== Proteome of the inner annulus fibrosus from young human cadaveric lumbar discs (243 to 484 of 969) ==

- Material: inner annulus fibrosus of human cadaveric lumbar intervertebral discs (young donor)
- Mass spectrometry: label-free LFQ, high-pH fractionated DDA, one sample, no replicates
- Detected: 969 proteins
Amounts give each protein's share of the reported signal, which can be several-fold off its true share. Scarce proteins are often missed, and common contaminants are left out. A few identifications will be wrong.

Gene name	Abundance (ppm)
TIMP2	63
ANOS1	63
COL9A2	63
EHD2	62
RNASE1	62
TIMP3	61
GANAB	60
PSAP	60
RNASE3	59
ACTA1	59
RPS27A/UBA52/UBB/…	59
ISLR	59
LMNB2	58
LTBP4	58
SERPINE1	58
GGT2P/GGT1/GGT3P	57
RBP4	57
LPL	57
APOL1	56
PKP1	56
ALDOC	55
CA3	55
GPX3	55
FBXO2	54
HP	53
C1QC	53
IGLL5/IGLC1	53
AK1	53
TPM3	52
TPM2	52
CHADL	52
ACTN4	51
COL18A1	51
HSPA2	50
MDH1	50
MYL1	49
JUP	49
COL9A3	48
KRT18	47
FABP3	47
CLSTN2	47
GDF6	47
APOH	47
IGKC	46
PRDX2	46
ITGAV	46
TOR1B	46
PFKP	45
HSPB1	44
SCP2	44
H1-5	43
CALD1	43
MYH3	43
ATP1A1	42
NEB	41
DAG1	41
MYOF	41
TNNC1	41
EFEMP1	41
JCHAIN	41
PPIC	40
AGRN	40
SLIT3	40
H1-0	40
RCN1	39
DSTN	38
EEF1D	38
S100A13	38
ECRG4	38
HBG1	37
FBLN1	37
CFD	37
PARK7	36
B3GNT7	36
ECM1	36
SOST	36
COL7A1	35
PDIA4	35
PLXDC2	35
ENO2	35
TGM2	35
IGFBP3	35
PA2G4	34
LGALS3	34
SCUBE3	34
LDHB	34
VWA1	34
ATP5F1A	34
GNAI2	34
PYGM	34
S100A11	33
ITM2B	33
IPO5	33
PDCD6IP	33
CFL1	32
GNB1	32
ATP5F1B	32
VEGFA	32
H2AZ2/H2AZ1	32
F13A1	31
MIF	31
CLN5	31
SOD2	31
PDIA6	31
KRT19	30
GC	30
DDX39B/DDX39A	30
GNB2	30
S100A10	30
YWHAG	29
ITGBL1	29
COL8A1	29
NEFL	29
FBLN2	29
CHI3L1	29
CCL21	28
PYGB	28
PLTP	28
PREP	28
P4HA1	28
DPP4	28
SCIN	28
CPN2	27
ITIH6	27
RPS19	27
TWF2	27
MIA	27
PAPSS2	27
PRKDC	27
CDK17	27
CAV1	27
ARF4	27
SFRP4	26
LAMA5	26
VASN	26
SAA4	26
TXN	26
GDI2	26
TALDO1	26
RAB2A/RAB2B	26
SUB1	26
NCL	26
FAM98A	26
UBA1	25
TPM1	25
CHST6	25
PRDX5	25
CPQ	25
LGALS1	25
MYL2	25
APMAP	25
PAMR1	25
FSTL1	24
ERAP1	24
HNRNPA2B1	24
CD9	24
MINPP1	24
LTBP3	24
CTSD	24
UGDH	24
FSCN1	24
TGFB1	24
TKT	24
PSMD1	24
PROS1	23
TUBB2A	23
SRPX	23
HNRNPK	23
CHST14	23
CYC1	23
ARF1/ARF3	23
HMCN1	23
CYB5A	23
SPON2	23
GPI	23
EHD4	22
P0DOX2	22
CALR	22
YWHAB	22
PAM	22
ANXA11	22
SAA1	22
ARPC2	22
YWHAQ	22
GNAS	22
RPN1	21
SEMA3A	21
NPM1	21
PYGL	21
GDI1	21
EEF1G	21
DPYD	21
APOC1	21
ACTN2	21
DPYSL2	21
DBNL	21
HHIP	21
TNNI1	21
ATP6AP2	21
SELENOP	21
SDF4	21
CLIC1	21
RNASE6	20
EEF2	20
MFAP2	20
CLIC4	20
PHB2	20
EZR	20
SEMA3B	20
CA1	20
HPR	20
IGHD	20
TNFAIP6	19
RPS11	19
RPS16	19
TPR	19
ENO3	19
CAVIN3	19
CHSY3	19
SKP1	19
CCT3	19
SEPTIN2	19
EPB41L2	19
RHOA	19
NDUFS3	19
ACADVL	19
MYL11	18
MMRN2	18
RSU1	18
FAM180A	18
MYO1C	18
MDK	18
MANBA	18
APOM	18
OLFML2A	18
KLKB1	18
ARPC5	18
CCL14	18
MRC2	17
ENPP1	17
IGLC3/IGLC2/IGLC6	17
C7	17